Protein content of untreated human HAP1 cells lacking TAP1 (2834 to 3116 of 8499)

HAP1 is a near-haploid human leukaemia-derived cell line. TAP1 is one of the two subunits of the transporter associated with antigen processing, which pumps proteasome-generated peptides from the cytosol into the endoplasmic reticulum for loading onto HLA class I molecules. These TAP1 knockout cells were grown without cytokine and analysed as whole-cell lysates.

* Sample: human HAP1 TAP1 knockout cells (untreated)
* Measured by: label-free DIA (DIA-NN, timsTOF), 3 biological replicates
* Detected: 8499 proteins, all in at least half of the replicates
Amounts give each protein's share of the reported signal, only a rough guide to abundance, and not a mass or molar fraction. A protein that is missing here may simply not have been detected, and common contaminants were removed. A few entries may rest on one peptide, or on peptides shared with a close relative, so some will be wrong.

Transcriptional adapter 3 (TADA3): 67 ppm; Rho GTPase-activating protein 1 (ARHGAP1): 67 ppm; Extended synaptotagmin-2 (ESYT2): 67 ppm; Lipid scramblase CLPTM1L (CLPTM1L): 67 ppm; Small ribosomal subunit protein uS5m (MRPS5): 67 ppm; Neudesin (NENF): 67 ppm; Aspartyl/asparaginyl beta-hydroxylase (ASPH): 67 ppm; E3 ubiquitin-protein ligase RAD18 (RAD18): 67 ppm; Alpha-galactosidase A (GLA): 67 ppm; NAD(P)H-hydrate epimerase (NAXE): 67 ppm; DNA primase large subunit (PRIM2): 67 ppm; Microtubule cross-linking factor 2 (MTCL2): 67 ppm; Cell division cycle protein 27 homolog (CDC27): 67 ppm; Acetyl-coenzyme A synthetase 2-like, mitochondrial (ACSS1): 67 ppm; ESF1 homolog (ESF1): 67 ppm; Target of EGR1 protein 1 (TOE1): 67 ppm; Bifunctional coenzyme A synthase (COASY): 67 ppm; Catenin beta-1 (CTNNB1): 67 ppm; Echinoderm microtubule-associated protein-like 6 (EML6): 67 ppm, seen in 2 of 3; tRNA (34-2'-O)-methyltransferase regulator WDR6 (WDR6): 67 ppm; Ubiquitin carboxyl-terminal hydrolase 19 (USP19): 67 ppm; Ras-related protein Rab-31 (RAB31): 67 ppm; Dolichol-phosphate mannosyltransferase subunit 3 (DPM3): 67 ppm.
Small nuclear ribonucleoprotein E (SNRPE): 67 ppm; Isovaleryl-CoA dehydrogenase, mitochondrial (IVD): 67 ppm; Tuberin (TSC2): 66 ppm; Isochorismatase domain-containing protein 2 (ISOC2): 66 ppm; Ras-related protein Rab-6B (RAB6B): 66 ppm; Non-structural maintenance of chromosomes element 4 homolog A (NSMCE4A): 66 ppm; RNA-binding protein 7 (RBM7): 66 ppm; Snurportin-1 (SNUPN): 66 ppm; Cdc42-interacting protein 4 (TRIP10): 66 ppm; Probable ATP-dependent RNA helicase DDX52 (DDX52): 66 ppm; General transcription factor IIF subunit 2 (GTF2F2): 66 ppm; 3-keto-steroid reductase/17-beta-hydroxysteroid dehydrogenase 7 (HSD17B7): 66 ppm; WD repeat-containing protein 48 (WDR48): 66 ppm; Regulation of nuclear pre-mRNA domain-containing protein 1B (RPRD1B): 66 ppm; Transcriptional repressor p66-beta (GATAD2B): 66 ppm; Lipid droplet-associated hydrolase (LDAH): 66 ppm; Transmembrane protein 214 (TMEM214): 66 ppm; RUS family member 1 (RUSF1): 66 ppm; Kelch-like ECH-associated protein 1 (KEAP1): 66 ppm; Non-structural maintenance of chromosomes element 1 homolog (NSMCE1): 66 ppm; ATP-binding cassette sub-family B member 6 (ABCB6): 66 ppm; Activin receptor type-1 (ACVR1): 66 ppm; Mitogen-activated protein kinase 3 (MAPK3): 66 ppm.
NADH dehydrogenase [ubiquinone] 1 beta subcomplex subunit 6 (NDUFB6): 66 ppm; Peptidyl-prolyl cis-trans isomerase-like 4 (PPIL4): 66 ppm; Cullin-4A (CUL4A): 66 ppm; Nuclear valosin-containing protein-like (NVL): 66 ppm; DNA polymerase epsilon catalytic subunit A (POLE): 66 ppm; Signal transducer and activator of transcription 3 (STAT3): 66 ppm; Striatin (STRN): 66 ppm; Fermitin family homolog 1 (FERMT1): 66 ppm; AT-rich interactive domain-containing protein 2 (ARID2): 66 ppm; Myosin light chain 3 (MYL3): 66 ppm; Protein disulfide isomerase CRELD2 (CRELD2): 66 ppm; Thiosulfate sulfurtransferase (TST): 66 ppm; Spermatogenesis-defective protein 39 homolog (VIPAS39): 66 ppm; NADH dehydrogenase [ubiquinone] 1 alpha subcomplex assembly factor 3 (NDUFAF3): 66 ppm; SR-related and CTD-associated factor 4 (SCAF4): 66 ppm; Phosphofurin acidic cluster sorting protein 1 (PACS1): 66 ppm; Receptor-type tyrosine-protein phosphatase F (PTPRF): 66 ppm; Palmitoyl-protein thioesterase ABHD10, mitochondrial (ABHD10): 66 ppm; Thymidine kinase, cytosolic (TK1): 66 ppm; Mediator of RNA polymerase II transcription subunit 17 (MED17): 66 ppm; Diablo IAP-binding mitochondrial protein (DIABLO): 66 ppm; SUN domain-containing protein 2 (SUN2): 66 ppm; Small ribosomal subunit protein mS25 (MRPS25): 66 ppm.
Ras-related protein Rab-3B (RAB3B): 66 ppm; Activating signal cointegrator 1 complex subunit 3 (ASCC3): 66 ppm; Regulation of nuclear pre-mRNA domain-containing protein 1A (RPRD1A): 66 ppm; Cytochrome c oxidase assembly factor 4 homolog, mitochondrial (COA4): 65 ppm; Proline-rich AKT1 substrate 1 (AKT1S1): 65 ppm; Serine/threonine-protein kinase RIO2 (RIOK2): 65 ppm; YTH domain-containing family protein 1 (YTHDF1): 65 ppm; 3-hydroxyisobutyrate dehydrogenase, mitochondrial (HIBADH): 65 ppm; NADH dehydrogenase [ubiquinone] 1 alpha subcomplex assembly factor 4 (NDUFAF4): 65 ppm; Zinc finger CCCH domain-containing protein 18 (ZC3H18): 65 ppm; Protein furry homolog-like (FRYL): 65 ppm; Serine/threonine-protein kinase 4 (STK4): 65 ppm; Ubiquitin-conjugating enzyme E2 G2 (UBE2G2): 65 ppm; Proteasome activator complex subunit 2 (PSME2): 65 ppm; Protein PML (PML): 65 ppm; ATP-dependent RNA helicase DHX8 (DHX8): 65 ppm; Integrator complex subunit 1 (INTS1): 65 ppm; Ribosome biogenesis protein NOP53 (NOP53): 65 ppm; Protein YIPF3 (YIPF3): 65 ppm; Mitochondrial intermediate peptidase (MIPEP): 65 ppm; UPF0489 protein C5orf22 (C5orf22): 65 ppm; UBX domain-containing protein 6 (UBXN6): 65 ppm; Tetratricopeptide repeat protein 27 (TTC27): 65 ppm.
Leucine-rich repeat-containing protein 57 (LRRC57): 65 ppm; N(6)-adenosine-methyltransferase catalytic subunit METTL3 (METTL3): 65 ppm; Inhibitor of nuclear factor kappa-B kinase-interacting protein (IKBIP): 65 ppm; Arsenite methyltransferase (AS3MT): 65 ppm; Palmitoyl-protein thioesterase 1 (PPT1): 65 ppm; Mediator of RNA polymerase II transcription subunit 24 (MED24): 65 ppm; Protein strawberry notch homolog 1 (SBNO1): 65 ppm; Splicing factor C9orf78 (C9orf78): 65 ppm; A-kinase anchor protein 13 (AKAP13): 65 ppm; Lipoamide acyltransferase component of branched-chain alpha-keto acid dehydrogenase complex, mitochondrial (DBT): 65 ppm; WASH complex subunit 5 (WASHC5): 65 ppm; Ermin (ERMN): 64 ppm; MAP/microtubule affinity-regulating kinase 3 (MARK3): 64 ppm; Glycerol kinase (GK): 64 ppm; Thioredoxin-related transmembrane protein 2 (TMX2): 64 ppm; Large ribosomal subunit protein uL23m (MRPL23): 64 ppm; Set1/Ash2 histone methyltransferase complex subunit ASH2 (ASH2L): 64 ppm; UPF0488 protein C8orf33 (C8orf33): 64 ppm; Katanin p60 ATPase-containing subunit A1 (KATNA1): 64 ppm; Endophilin-B1 (SH3GLB1): 64 ppm; Neurochondrin (NCDN): 64 ppm; Ubiquitin carboxyl-terminal hydrolase 47 (USP47): 64 ppm; Heterogeneous nuclear ribonucleoprotein L-like (HNRNPLL): 64 ppm.
Small ribosomal subunit protein mS29 (DAP3): 64 ppm; THO complex subunit 5 (THOC5): 64 ppm; Small ribosomal subunit protein mS40 (MRPS18B): 64 ppm; Small ribosomal subunit protein uS10m (MRPS10): 64 ppm; Glucosamine 6-phosphate N-acetyltransferase (GNPNAT1): 64 ppm; Exocyst complex component 7 (EXOC7): 64 ppm; Mothers against decapentaplegic homolog 1 (SMAD1): 64 ppm; Cell division cycle protein 23 homolog (CDC23): 64 ppm; Midkine (MDK): 64 ppm; Protein deacetylase HDAC6 (HDAC6): 64 ppm; Prenylcysteine oxidase 1-like (PCYOX1L): 64 ppm; Forkhead box protein K2 (FOXK2): 64 ppm; m-AAA protease-interacting protein 1, mitochondrial (MAIP1): 64 ppm; B-cell CLL/lymphoma 7 protein family member C (BCL7C): 64 ppm; Alpha-1,6-mannosyl-glycoprotein 2-beta-N-acetylglucosaminyltransferase (MGAT2): 64 ppm; E3 ubiquitin-protein ligase Hakai (CBLL1): 64 ppm; Cell division cycle protein 16 homolog (CDC16): 64 ppm; Centromere/kinetochore protein zw10 homolog (ZW10): 64 ppm; Histone RNA hairpin-binding protein (SLBP): 63 ppm; Retinal rod rhodopsin-sensitive cGMP 3',5'-cyclic phosphodiesterase subunit delta (PDE6D): 63 ppm; Large ribosomal subunit protein uL16m (MRPL16): 63 ppm; Unconventional myosin-VI (MYO6): 63 ppm; Leucine-rich repeat-containing G-protein coupled receptor 4 (LGR4): 63 ppm.
Sorting nexin-4 (SNX4): 63 ppm; Serine/threonine-protein kinase Chk1 (CHEK1): 63 ppm; Sepiapterin reductase (SPR): 63 ppm; Rap1 GTPase-GDP dissociation stimulator 1 (RAP1GDS1): 63 ppm; Ribulose-phosphate 3-epimerase (RPE): 63 ppm; Lysophospholipase-like protein 1 (LYPLAL1): 63 ppm; Methyl-CpG-binding protein 2 (MECP2): 63 ppm; Golgi-associated PDZ and coiled-coil motif-containing protein (GOPC): 63 ppm; Chromosome alignment-maintaining phosphoprotein 1 (CHAMP1): 63 ppm; Adaptin ear-binding coat-associated protein 2 (NECAP2): 63 ppm; Insulin-like growth factor-binding protein 2 (IGFBP2): 63 ppm; Prenylated Rab acceptor protein 1 (RABAC1): 63 ppm; FMR1-interacting protein NUFIP1 (NUFIP1): 63 ppm; Ensconsin (MAP7): 63 ppm; Mortality factor 4-like protein 2 (MORF4L2): 63 ppm; Chitinase domain-containing protein 1 (CHID1): 63 ppm; Inositol hexakisphosphate and diphosphoinositol-pentakisphosphate kinase 2 (PPIP5K2): 63 ppm; Calcineurin B homologous protein 1 (CHP1): 63 ppm; Volume-regulated anion channel subunit LRRC8D (LRRC8D): 63 ppm; Protein KRI1 homolog (KRI1): 63 ppm; Dual specificity mitogen-activated protein kinase kinase 4 (MAP2K4): 63 ppm; Actin maturation protease (ACTMAP): 63 ppm; Mannose-1-phosphate guanylyltransferase regulatory subunit alpha (GMPPA): 63 ppm.
Protein PRRC2A (PRRC2A): 63 ppm; U3 small nucleolar RNA-associated protein NOL7 (NOL7): 63 ppm; Serine/threonine-protein phosphatase 2A catalytic subunit beta isoform (PPP2CB): 63 ppm; Ras-related C3 botulinum toxin substrate 3 (RAC3): 63 ppm; Lipid droplet-regulating VLDL assembly factor AUP1 (AUP1): 63 ppm; Transcription factor AP-2 gamma (TFAP2C): 63 ppm; LysM and putative peptidoglycan-binding domain-containing protein 2 (LYSMD2): 63 ppm; Ribosomal oxygenase 1 (RIOX1): 63 ppm; Splicing regulator SDE2 (SDE2): 63 ppm; tRNA-splicing endonuclease subunit Sen34 (TSEN34): 63 ppm; DNA mismatch repair protein Mlh1 (MLH1): 63 ppm; ADP-dependent glucokinase (ADPGK): 63 ppm; Chromatin modification-related protein MEAF6 (MEAF6): 63 ppm; Tyrosine-protein phosphatase non-receptor type 23 (PTPN23): 63 ppm; Roundabout homolog 1 (ROBO1): 63 ppm; GPN-loop GTPase 3 (GPN3): 62 ppm; DNA-directed RNA polymerase III subunit RPC4 (POLR3D): 62 ppm; Lysine-rich nucleolar protein 1 (KNOP1): 62 ppm; Queuine tRNA-ribosyltransferase accessory subunit 2 (QTRT2): 62 ppm; Acid ceramidase (ASAH1): 62 ppm; RNA polymerase II-associated factor 1 homolog (PAF1): 62 ppm; Neurofibromin (NF1): 62 ppm; Lysosomal thioesterase PPT2 (PPT2): 62 ppm.
Partner of Y14 and mago (PYM1): 62 ppm; Guanine nucleotide-binding protein subunit beta-like protein 1 (GNB1L): 62 ppm; Protein MIX23 (MIX23): 62 ppm; Phosphatidylinositol 5-phosphate 4-kinase type-2 gamma (PIP4K2C): 62 ppm; Cell division cycle-associated protein 7 (CDCA7): 62 ppm; Ankycorbin (RAI14): 62 ppm; E3 ubiquitin-protein ligase TRIM9 (TRIM9): 62 ppm; S-phase kinase-associated protein 2 (SKP2): 62 ppm; Protein Aster-C (GRAMD1C): 62 ppm; 5'-3' exoribonuclease 1 (XRN1): 62 ppm; Hematopoietic lineage cell-specific protein (HCLS1): 62 ppm; Dynactin subunit 5 (DCTN5): 62 ppm; Cytosolic iron-sulfur assembly component 2B (CIAO2B): 62 ppm; Putative peptidyl-tRNA hydrolase PTRHD1 (PTRHD1): 62 ppm; A-kinase anchor protein 11 (AKAP11): 62 ppm; U4/U6.U5 small nuclear ribonucleoprotein 27 kDa protein (SNRNP27): 62 ppm; Protein PRRC2B (PRRC2B): 62 ppm; R3H and coiled-coil domain-containing protein 1 (R3HCC1): 62 ppm; Choline transporter-like protein 1 (SLC44A1): 62 ppm; Vacuole membrane protein 1 (VMP1): 62 ppm; Citron Rho-interacting kinase (CIT): 62 ppm; Protein VAC14 homolog (VAC14): 62 ppm; Rho guanine nucleotide exchange factor 2 (ARHGEF2): 62 ppm.
Nitric oxide synthase-interacting protein (NOSIP): 62 ppm; Cytosolic Fe-S cluster assembly factor NUBP2 (NUBP2): 62 ppm; Polycomb protein EED (EED): 62 ppm; ATP synthase peripheral stalk subunit F6, mitochondrial (ATP5PF): 62 ppm; NAD-capped RNA hydrolase NUDT12 (NUDT12): 62 ppm; Centromere protein H (CENPH): 62 ppm; Ras-related protein Rab-27A (RAB27A): 62 ppm; Histone-lysine N-methyltransferase 2A (KMT2A): 62 ppm; Geranylgeranyl transferase type-2 subunit alpha (RABGGTA): 61 ppm; General transcription factor 3C polypeptide 2 (GTF3C2): 61 ppm; Protein SAAL1 (SAAL1): 61 ppm; Proline dehydrogenase 1, mitochondrial (PRODH): 61 ppm; Intersectin-2 (ITSN2): 61 ppm; Poly [ADP-ribose] polymerase 2 (PARP2): 61 ppm; RNA exonuclease 4 (REXO4): 61 ppm; Ribosome quality control complex subunit NEMF (NEMF): 61 ppm; Myeloid leukemia factor 2 (MLF2): 61 ppm; Histone lysine demethylase PHF8 (PHF8): 61 ppm; Histone-lysine N-methyltransferase NSD2 (NSD2): 61 ppm; Exportin-6 (XPO6): 61 ppm; Chromodomain-helicase-DNA-binding protein 1-like (CHD1L): 61 ppm; Large ribosomal subunit protein mL40 (MRPL40): 61 ppm; MICOS complex subunit MIC25 (CHCHD6): 61 ppm.
Xaa-Arg dipeptidase (PM20D2): 61 ppm; Phosphatidylserine synthase 1 (PTDSS1): 61 ppm; Protein FAM136A (FAM136A): 61 ppm; TBC1 domain family member 5 (TBC1D5): 61 ppm; CREB-binding protein (CREBBP): 61 ppm; Integrator complex assembly factor BRAT1 (BRAT1): 61 ppm; Osteoclast-stimulating factor 1 (OSTF1): 61 ppm; Negative elongation factor A (NELFA): 61 ppm; Mitogen-activated protein kinase kinase kinase 7 (MAP3K7): 61 ppm; tRNA-dihydrouridine(47) synthase [NAD(P)(+)]-like (DUS3L): 61 ppm; RecQ-mediated genome instability protein 1 (RMI1): 61 ppm; Anaphase-promoting complex subunit 1 (ANAPC1): 61 ppm; N-alpha-acetyltransferase 20 (NAA20): 61 ppm; Pre-mRNA-splicing factor SPF27 (BCAS2): 61 ppm; Acyl-coenzyme A thioesterase 8 (ACOT8): 61 ppm; Cytoplasmic 60S subunit biogenesis factor ZNF622 (ZNF622): 61 ppm; Glutathione peroxidase 7 (GPX7): 61 ppm; 4'-phosphopantetheine phosphatase (PANK4): 61 ppm; Protein arginine methyltransferase NDUFAF7, mitochondrial (NDUFAF7): 61 ppm; Protein Niban 2 (NIBAN2): 60 ppm; IQ calmodulin-binding motif-containing protein 1 (IQCB1): 60 ppm; tRNA (adenine(58)-N(1))-methyltransferase catalytic subunit TRMT61A (TRMT61A): 60 ppm; FLYWCH family member 2 (FLYWCH2): 60 ppm.
Mannose-6-phosphate isomerase (MPI): 60 ppm; SWI/SNF-related matrix-associated actin-dependent regulator of chromatin subfamily D member 2 (SMARCD2): 60 ppm; WD repeat-containing protein 11 (WDR11): 60 ppm; Protein LZIC (LZIC): 60 ppm; NTF2-related export protein 1 (NXT1): 60 ppm; HAUS augmin-like complex subunit 6 (HAUS6): 60 ppm; Copper homeostasis protein cutC homolog (CUTC): 60 ppm; Ribosomal oxygenase 2 (RIOX2): 60 ppm; Protein S100-A11 (S100A11): 60 ppm; Pre-mRNA-splicing factor ATP-dependent RNA helicase PRP16 (DHX38): 60 ppm; Kelch-like protein 13 (KLHL13): 60 ppm; Putative ATP-dependent RNA helicase DHX57 (DHX57): 60 ppm; Ran-binding protein 6 (RANBP6): 60 ppm; Lysosomal acid glucosylceramidase (GBA1): 60 ppm; Thioredoxin-like protein 4A (TXNL4A): 60 ppm; Vesicle-associated membrane protein 7 (VAMP7): 60 ppm; eIF-2-alpha kinase GCN2 (EIF2AK4): 60 ppm; GDP-mannose 4,6 dehydratase (GMDS): 60 ppm; Coiled-coil domain-containing protein 25 (CCDC25): 60 ppm; Ras-related protein Rab-7L1 (RAB29): 60 ppm; Serine palmitoyltransferase 2 (SPTLC2): 60 ppm; DNA polymerase beta (POLB): 60 ppm; Disks large homolog 3 (DLG3): 60 ppm.
Leucine-rich repeat and WD repeat-containing protein 1 (LRWD1): 60 ppm; HCLS1-binding protein 3 (HS1BP3): 60 ppm; Schlafen family member 11 (SLFN11): 60 ppm; Geranylgeranyl transferase type-1 subunit beta (PGGT1B): 60 ppm; SCY1-like protein 2 (SCYL2): 60 ppm; Ubiquitin-like modifier-activating enzyme ATG7 (ATG7): 60 ppm; Large ribosomal subunit protein mL37 (MRPL37): 60 ppm.